**Pseudomonas aeruginosa cdsA (Phosphatidate cytidylyltransferase)**

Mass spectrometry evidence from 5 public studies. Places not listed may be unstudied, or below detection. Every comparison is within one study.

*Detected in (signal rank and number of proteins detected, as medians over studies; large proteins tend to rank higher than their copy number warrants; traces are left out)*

- cultured cells (Pseudomonas aeruginosa with Pseudomonas phage WCHPA-P1): no. 1400 of 3400 (1 study)
- cultured cells (Pseudomonas aeruginosa with Pseudomonas phage phiKZ): no. 1500 of 2700 (1 study)
- cultured cells: no. 2500 of 4300 (2 studies, 2300 to 2700)

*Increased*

- 24 h carbon starvation (after nitrogen starvation) vs 48 h nitrogen starvation — Pseudomonas aeruginosa UCBPP-PA14 cells in MOPS minimal medium — 1.8x (n=4)

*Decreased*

- 10 µM D3 vs DMSO — Pseudomonas aeruginosa PAO1 cells — 2.6x (n=4)